# sec-61.G Protein transport protein Sec61 subunit gamma in Caenorhabditis elegans

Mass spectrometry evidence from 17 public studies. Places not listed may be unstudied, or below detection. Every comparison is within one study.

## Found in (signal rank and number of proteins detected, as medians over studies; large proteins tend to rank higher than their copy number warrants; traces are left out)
whole body [no. 530 of 5100 (5 studies, 310 to 3300)]
intestine [no. 360 of 2100 (1 study)]
adult worm [no. 470 of 2100 (1 study)]
larva [no. 770 of 3300 (1 study)]
whole organism [no. 1100 of 4800 (4 studies, 560 to 2700)]
gonad [no. 980 of 2500 (1 study)]
whole animal [no. 1500 of 6000 (1 study)]
L4 larva [no. 810 of 1700 (1 study)]
dauer larva [no. 1200 of 3100 (1 study)]
young adult [no. 1700 of 4900 (1 study)]

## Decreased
single whole adult Caenorhabditis elegans worms; adult day 10 vs adult day 1: quantified only in Day 1 (n=10)
single whole adult Caenorhabditis elegans worms; adult day 5 vs adult day 1: 3.8-fold (n=11)
whole adult C. elegans worms; day 5 vs day 1 of adulthood, wild type: 1.6-fold (n=4)
whole adult C. elegans worms; daf-2(e1370) vs wild type, both at day 15 of adulthood: 1.8-fold (n=4)
whole adult Caenorhabditis elegans worms fed E. coli HT115; adult day 12 vs adult day 2, both control RNAi: 1.9-fold (n=5)

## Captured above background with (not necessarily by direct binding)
GFP-Trap pull-downs from Caenorhabditis elegans; GCN-1 pull-down vs N2 control: 5.3-fold (n=3)
antiserum co-immunoprecipitations from lysate of mixed-stage Caenorhabditis elegans worms; Sip1 pull-down vs pre-immune serum control, at 20 °C: quantified only in Sip1 20 °C (n=3)

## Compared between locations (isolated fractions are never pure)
Caenorhabditis elegans; gonad vs intestine, single-worm tissue: 7-fold lower (n=6)
Caenorhabditis elegans; gonad vs intestine, tissue pooled from five worms: 6.3-fold lower (n=4)
Caenorhabditis elegans; gonad vs intestine: 8.9-fold lower (n=3)